**SCO7073, Uncharacterized protein in Streptomyces coelicolor**

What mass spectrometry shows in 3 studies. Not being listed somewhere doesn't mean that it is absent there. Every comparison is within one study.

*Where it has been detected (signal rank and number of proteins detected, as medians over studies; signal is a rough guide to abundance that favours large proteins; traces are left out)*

  cultured cells [no. 340 of 2000 (3 studies, 270 to 980)]

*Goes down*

  strain 2H1I vs wild type, in Streptomyces coelicolor colonies grown on SFM agar: 6.9× (n=3)
  strain 9H1A vs wild type, in Streptomyces coelicolor colonies grown on SFM agar: 8.3× (n=3)
  strain 9H1B vs wild type, in Streptomyces coelicolor colonies grown on SFM agar: 1.7× (n=3)